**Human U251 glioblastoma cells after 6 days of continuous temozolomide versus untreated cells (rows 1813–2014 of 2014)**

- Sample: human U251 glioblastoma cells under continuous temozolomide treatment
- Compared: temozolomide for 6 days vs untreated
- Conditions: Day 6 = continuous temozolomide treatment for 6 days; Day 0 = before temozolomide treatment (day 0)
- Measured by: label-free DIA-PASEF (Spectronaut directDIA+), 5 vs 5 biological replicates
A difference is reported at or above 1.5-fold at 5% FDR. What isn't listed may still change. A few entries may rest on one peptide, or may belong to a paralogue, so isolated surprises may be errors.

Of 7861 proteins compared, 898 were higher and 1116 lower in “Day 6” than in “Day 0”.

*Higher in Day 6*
gene_name,protein,fold_change,same_direction_in,q
CYB5B,Cytochrome b5 type B,1.5×,5/5,0.0005
TMEM208,Transmembrane protein 208,1.5×,5/5,0.04
PIP5K1C,Phosphatidylinositol 4-phosphate 5-kinase type-1 gamma,1.5×,5/5,0.0002
ARFGAP1,ADP-ribosylation factor GTPase-activating protein 1,1.5×,5/5,7e-05
F11R,Junctional adhesion molecule A,1.5×,5/5,0.02
CCN2,CCN family member 2,1.5×,4/5,0.02
LAMTOR2,Ragulator complex protein LAMTOR2,1.5×,4/5,0.04
FBXO7,F-box only protein 7,1.5×,5/5,0.005
IDH3B,"Isocitrate dehydrogenase [NAD] subunit beta, mitochondrial",1.5×,5/5,1e-06

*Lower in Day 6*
symbol,protein,fold_change,same_direction_in,q
NCAPG,Condensin complex subunit 3,1.6×,5/5,5e-06
CCDC186,Coiled-coil domain-containing protein 186,1.6×,5/5,0.01
TOMM70,Mitochondrial import receptor subunit TOM70,1.6×,5/5,5e-05
PPP3CB,Serine/threonine-protein phosphatase 2B catalytic subunit beta isoform,1.6×,5/5,0.0002
EPHB4,Ephrin type-B receptor 4,1.6×,5/5,6e-06
CDK6,Cyclin-dependent kinase 6,1.6×,5/5,0.0003
CETN3,Centrin-3,1.6×,5/5,0.001
TMED3,Transmembrane emp24 domain-containing protein 3,1.6×,5/5,0.003
MGAT2,"Alpha-1,6-mannosyl-glycoprotein 2-beta-N-acetylglucosaminyltransferase",1.6×,5/5,0.001
LDLRAD3,Low-density lipoprotein receptor class A domain-containing protein 3,1.6×,4/5,0.04
GLO1,Lactoylglutathione lyase,1.6×,5/5,0.002
DYNLT2B,Dynein light chain Tctex-type protein 2B,1.6×,5/5,0.001
MOCS3,Adenylyltransferase and sulfurtransferase MOCS3,1.6×,5/5,0.0001
PABPN1,Polyadenylate-binding protein 2,1.6×,5/5,9e-05
FER,Tyrosine-protein kinase Fer,1.6×,5/5,0.0003
COMMD9,COMM domain-containing protein 9,1.6×,5/5,0.02
DUSP22,Dual specificity protein phosphatase 22,1.6×,5/5,0.05
CLTCL1,Clathrin heavy chain 2,1.6×,5/5,0.0001
ORC5,Origin recognition complex subunit 5,1.6×,5/5,4e-05
RAB29,Ras-related protein Rab-7L1,1.6×,5/5,0.02
ACTR6,Actin-related protein 6,1.6×,5/5,0.006
TMEM120A,Transmembrane protein 120A,1.6×,5/5,0.005
PSMA4,Proteasome subunit alpha type-4,1.6×,5/5,2e-06
ANAPC2,Anaphase-promoting complex subunit 2,1.6×,5/5,0.003
HDAC7,Histone deacetylase 7,1.6×,5/5,1e-05
TRIM2,Tripartite motif-containing protein 2,1.6×,5/5,9e-07
ZNF608,Zinc finger protein 608,1.6×,5/5,6e-05
RCOR2,REST corepressor 2,1.6×,5/5,0.02
SEC62,Translocation protein SEC62,1.6×,5/5,5e-05
DTWD2,tRNA-uridine aminocarboxypropyltransferase 2,1.6×,4/5,0.04
LARP4B,La-related protein 4B,1.6×,5/5,0.0002
P4HA2,Prolyl 4-hydroxylase subunit alpha-2,1.6×,5/5,5e-06
WBP4,WW domain-binding protein 4,1.6×,5/5,0.0004
TEFM,"Transcription elongation factor, mitochondrial",1.6×,5/5,0.008
KDM5C,Lysine-specific demethylase 5C,1.6×,5/5,8e-05
RAB12,Ras-related protein Rab-12,1.6×,5/5,0.0002
LRSAM1,E3 ubiquitin-protein ligase LRSAM1,1.6×,5/5,2e-05
KDM4A,Lysine-specific demethylase 4A,1.6×,5/5,0.001
NUDT16,U8 snoRNA-decapping enzyme,1.6×,5/5,0.0001
ABRAXAS1,BRCA1-A complex subunit Abraxas 1,1.6×,5/5,0.003
MRPL58,Large ribosomal subunit protein mL62,1.6×,5/5,0.002
PTPN14,Tyrosine-protein phosphatase non-receptor type 14,1.6×,5/5,5e-06
MOCS2,Molybdopterin synthase sulfur carrier subunit,1.6×,5/5,0.008
PLEKHM2,Pleckstrin homology domain-containing family M member 2,1.6×,5/5,0.004
FBXO17,F-box only protein 17,1.6×,5/5,0.02
TDG,G/T mismatch-specific thymine DNA glycosylase,1.6×,5/5,0.0001
EIF5A,Eukaryotic translation initiation factor 5A-1,1.6×,5/5,3e-05
CDC37L1,Hsp90 co-chaperone Cdc37-like 1,1.6×,5/5,0.0002
ATE1,Arginyl-tRNA--protein transferase 1,1.6×,5/5,0.001
SRP9,Signal recognition particle 9 kDa protein,1.6×,5/5,0.0001
WDR11,WD repeat-containing protein 11,1.6×,5/5,3e-05
API5,Apoptosis inhibitor 5,1.6×,5/5,7e-06
QRSL1,"Glutamyl-tRNA(Gln) amidotransferase subunit A, mitochondrial",1.6×,5/5,0.0002
TRIM24,Transcription intermediary factor 1-alpha,1.6×,5/5,3e-05
TRPC4AP,Short transient receptor potential channel 4-associated protein,1.6×,5/5,0.01
RANBP6,Ran-binding protein 6,1.6×,5/5,0.0003
ARHGAP18,Rho GTPase-activating protein 18,1.6×,5/5,2e-06
DCAF1,DDB1- and CUL4-associated factor 1,1.6×,5/5,1e-06
USP48,Ubiquitin carboxyl-terminal hydrolase 48,1.6×,5/5,3e-06
MTAP,S-methyl-5'-thioadenosine phosphorylase,1.6×,5/5,8e-06
SNRPN,Small nuclear ribonucleoprotein-associated protein N,1.6×,5/5,0.006
ZNF532,Zinc finger protein 532,1.6×,5/5,0.01
CDC34,Ubiquitin-conjugating enzyme E2 R1,1.6×,5/5,0.002
PNO1,RNA-binding protein PNO1,1.6×,5/5,0.0004
GLYATL2,Glycine N-acyltransferase-like protein 2,1.6×,5/5,0.0005
ITM2B,Integral membrane protein 2B,1.6×,5/5,0.006
SPOUT1,28S rRNA (uridine-N(3))-methyltransferase,1.6×,5/5,8e-06
PPP1CB,Serine/threonine-protein phosphatase PP1-beta catalytic subunit,1.6×,4/5,0.02
ZNF16,Zinc finger protein 16,1.6×,4/4,0.02
GCSH,"Glycine cleavage system H protein, mitochondrial",1.6×,5/5,0.003
CD276,CD276 antigen,1.6×,5/5,0.002
ESD,S-formylglutathione hydrolase,1.6×,5/5,7e-06
CENPI,Centromere protein I,1.6×,5/5,0.005
ARRB2,Beta-arrestin-2,1.6×,5/5,0.0002
ZNRD2,Protein ZNRD2,1.6×,5/5,0.0003
WDR75,WD repeat-containing protein 75,1.6×,5/5,0.0003
STAT2,Signal transducer and activator of transcription 2,1.6×,5/5,0.001
RABGGTB,Geranylgeranyl transferase type-2 subunit beta,1.6×,5/5,0.003
ST3GAL1,"CMP-N-acetylneuraminate-beta-galactosamide-alpha-2,3-sialyltransferase 1",1.6×,5/5,0.0002
PPP2R5C,Serine/threonine-protein phosphatase 2A 56 kDa regulatory subunit gamma isoform,1.6×,4/5,0.02
MAPK8,Mitogen-activated protein kinase 8,1.6×,5/5,0.0002
CIZ1,Cip1-interacting zinc finger protein,1.6×,5/5,0.01
ANKRD39,Ankyrin repeat domain-containing protein 39,1.6×,5/5,0.001
GOLPH3,Golgi phosphoprotein 3,1.6×,5/5,0.02
SON,Protein SON,1.6×,5/5,1e-05
COG5,Conserved oligomeric Golgi complex subunit 5,1.6×,5/5,1e-05
C1GALT1C1,C1GALT1-specific chaperone 1,1.6×,5/5,0.008
C1QTNF1,Complement C1q tumor necrosis factor-related protein 1,1.6×,5/5,0.004
EFHD1,EF-hand domain-containing protein D1,1.6×,5/5,8e-06
COG6,Conserved oligomeric Golgi complex subunit 6,1.6×,5/5,0.0003
ZDHHC17,Palmitoyltransferase ZDHHC17,1.6×,5/5,0.004
ARL6IP5,PRA1 family protein 3,1.6×,5/5,0.0002
MED6,Mediator of RNA polymerase II transcription subunit 6,1.6×,5/5,0.001
NHEJ1,Non-homologous end-joining factor 1,1.6×,5/5,0.004
WDR6,tRNA (34-2'-O)-methyltransferase regulator WDR6,1.6×,5/5,0.0004
MVD,Diphosphomevalonate decarboxylase,1.6×,5/5,2e-05
FAM20B,Glycosaminoglycan xylosylkinase,1.6×,5/5,0.0008
RBPJ,Recombining binding protein suppressor of hairless,1.5×,5/5,0.003
OGA,Protein O-GlcNAcase,1.5×,5/5,9e-05
FAH,Fumarylacetoacetase,1.5×,5/5,0.0005
DNMT3A,DNA (cytosine-5)-methyltransferase 3A,1.5×,5/5,0.0003
YIF1B,Protein YIF1B,1.5×,5/5,0.0001
DCTN6,Dynactin subunit 6,1.5×,5/5,0.03
NDUFAF7,"Protein arginine methyltransferase NDUFAF7, mitochondrial",1.5×,5/5,3e-05
GTF3C3,General transcription factor 3C polypeptide 3,1.5×,5/5,3e-05
SOX2,Transcription factor SOX-2,1.5×,5/5,0.0002
ARPC1A,Actin-related protein 2/3 complex subunit 1A,1.5×,5/5,0.0003
IFT70A,Intraflagellar transport protein 70A,1.5×,5/5,0.007
TWF1,Twinfilin-1,1.5×,5/5,2e-05
HECTD1,E3 ubiquitin-protein ligase HECTD1,1.5×,5/5,5e-06
TGFBR1,TGF-beta receptor type-1,1.5×,5/5,0.009
CPSF2,Cleavage and polyadenylation specificity factor subunit 2,1.5×,5/5,1e-06
IRF2BP2,Interferon regulatory factor 2-binding protein 2,1.5×,5/5,2e-06
SMIM8,Small integral membrane protein 8,1.5×,5/5,0.001
MIER1,Mesoderm induction early response protein 1,1.5×,5/5,0.0005
CHMP2B,Charged multivesicular body protein 2b,1.5×,5/5,1e-05
BTF3,Transcription factor BTF3,1.5×,5/5,0.0003
CCDC59,Thyroid transcription factor 1-associated protein 26,1.5×,5/5,0.0002
LRP1B,Low-density lipoprotein receptor-related protein 1B,1.5×,5/5,0.005
PYROXD2,Pyridine nucleotide-disulfide oxidoreductase domain-containing protein 2,1.5×,5/5,0.009
PPP6C,Serine/threonine-protein phosphatase 6 catalytic subunit,1.5×,5/5,0.0005
AVIL,Advillin,1.5×,5/5,0.0003
KBTBD6,Kelch repeat and BTB domain-containing protein 6,1.5×,5/5,0.0003
ARMC10,Armadillo repeat-containing protein 10,1.5×,4/5,0.02
GNL3L,Guanine nucleotide-binding protein-like 3-like protein,1.5×,5/5,0.0001
LYN,Tyrosine-protein kinase Lyn,1.5×,5/5,4e-06
NCOR1,Nuclear receptor corepressor 1,1.5×,5/5,3e-05
FEM1A,Protein fem-1 homolog A,1.5×,5/5,0.005
SLC25A13,"Electrogenic aspartate/glutamate antiporter SLC25A13, mitochondrial",1.5×,5/5,6e-05
HNRNPH1,Heterogeneous nuclear ribonucleoprotein H,1.5×,5/5,3e-05
DUSP12,Dual specificity protein phosphatase 12,1.5×,5/5,0.0003
C5orf22,UPF0489 protein C5orf22,1.5×,5/5,0.0004
SLC35F6,Solute carrier family 35 member F6,1.5×,5/5,0.0008
CTCF,Transcriptional repressor CTCF,1.5×,5/5,0.0006
EIF4EBP1,Eukaryotic translation initiation factor 4E-binding protein 1,1.5×,5/5,0.001
TFB1M,"Dimethyladenosine transferase 1, mitochondrial",1.5×,5/5,1e-05
PTK7,Inactive tyrosine-protein kinase 7,1.5×,5/5,1e-05
TUBGCP4,Gamma-tubulin complex component 4,1.5×,5/5,0.0008
ASAP3,"Arf-GAP with SH3 domain, ANK repeat and PH domain-containing protein 3",1.5×,5/5,1e-05
NDST1,Bifunctional heparan sulfate N-deacetylase/N-sulfotransferase 1,1.5×,5/5,0.007
FAM133B/FAM133A,Protein FAM133B,1.5×,5/5,0.0001
MAN2C1,Alpha-mannosidase 2C1,1.5×,5/5,0.0005
MTMR2,"Phosphatidylinositol-3,5-bisphosphate 3-phosphatase MTMR2",1.5×,5/5,0.001
OBI1,ORC ubiquitin ligase 1,1.5×,5/5,0.0002
ZC3H7A,Zinc finger CCCH domain-containing protein 7A,1.5×,5/5,0.003
PAPOLA,Poly(A) polymerase alpha,1.5×,5/5,0.0004
GFOD2,Glucose-fructose oxidoreductase domain-containing protein 2,1.5×,5/5,0.0006
TRPS1,Zinc finger transcription factor Trps1,1.5×,5/5,2e-05
TCF25,Ribosome quality control complex subunit TCF25,1.5×,5/5,0.0009
TMX4,Thioredoxin-related transmembrane protein 4,1.5×,5/5,0.009
HDAC6,Protein deacetylase HDAC6,1.5×,5/5,0.002
ARHGEF40,Rho guanine nucleotide exchange factor 40,1.5×,5/5,0.0004
PRKAG1,5'-AMP-activated protein kinase subunit gamma-1,1.5×,5/5,4e-05
DNAAF5,Dynein axonemal assembly factor 5,1.5×,5/5,2e-05
RBM45,RNA-binding protein 45,1.5×,5/5,0.001
AIF1L,Allograft inflammatory factor 1-like,1.5×,5/5,7e-06
CIAO1,Probable cytosolic iron-sulfur protein assembly protein CIAO1,1.5×,5/5,2e-05
ERAL1,"GTPase Era, mitochondrial",1.5×,5/5,0.0002
TAF6,Transcription initiation factor TFIID subunit 6,1.5×,5/5,0.0002
MPHOSPH10,U3 small nucleolar ribonucleoprotein protein MPP10,1.5×,5/5,2e-05
LRRC47,Leucine-rich repeat-containing protein 47,1.5×,5/5,0.0001
RPS19BP1,Active regulator of SIRT1,1.5×,5/5,0.0001
TMA7,Translation machinery-associated protein 7,1.5×,5/5,0.03
AUH,"Methylglutaconyl-CoA hydratase, mitochondrial",1.5×,5/5,0.002
CCDC71L,Coiled-coil domain-containing protein 71L,1.5×,5/5,0.006
MRPL53,Large ribosomal subunit protein mL53,1.5×,5/5,0.02
GCAT,"2-amino-3-ketobutyrate coenzyme A ligase, mitochondrial",1.5×,5/5,0.0002
C19orf53,Leydig cell tumor 10 kDa protein homolog,1.5×,5/5,0.05
VIRMA,Protein virilizer homolog,1.5×,5/5,6e-06
PCNP,PEST proteolytic signal-containing nuclear protein,1.5×,5/5,0.002
GCA,Grancalcin,1.5×,4/5,0.01
EXOSC9,Exosome complex component RRP45,1.5×,5/5,0.008
HPS3,BLOC-2 complex member HPS3,1.5×,5/5,0.0004
RNPC3,RNA-binding region-containing protein 3,1.5×,5/5,0.0005
UBIAD1,UbiA prenyltransferase domain-containing protein 1,1.5×,5/5,0.004
DDX49,Probable ATP-dependent RNA helicase DDX49,1.5×,5/5,0.006
NUBP2,Cytosolic Fe-S cluster assembly factor NUBP2,1.5×,5/5,0.01
GEMIN6,Gem-associated protein 6,1.5×,5/5,7e-05
FMNL2,Formin-like protein 2,1.5×,5/5,2e-05
ANGPTL2,Angiopoietin-related protein 2,1.5×,5/5,0.0004
SLC7A1,High affinity cationic amino acid transporter 1,1.5×,4/5,0.04
TSR3,18S rRNA aminocarboxypropyltransferase,1.5×,5/5,0.004
WDR83,WD repeat domain-containing protein 83,1.5×,4/4,0.03
SSBP3,Single-stranded DNA-binding protein 3,1.5×,5/5,0.02
STEAP3,Metalloreductase STEAP3,1.5×,5/5,8e-05
PGM3,Phosphoacetylglucosamine mutase,1.5×,5/5,5e-06
CBX6,Chromobox protein homolog 6,1.5×,5/5,0.02
SIRPA,Tyrosine-protein phosphatase non-receptor type substrate 1,1.5×,5/5,0.0005
ATP13A2,Polyamine-transporting ATPase 13A2,1.5×,5/5,8e-05
PPID,Peptidyl-prolyl cis-trans isomerase D,1.5×,5/5,2e-05
MTR,Methionine synthase,1.5×,5/5,2e-05
LYRM2,LYR motif-containing protein 2,1.5×,5/5,0.05
TCEA2,Transcription elongation factor A protein 2,1.5×,5/5,0.002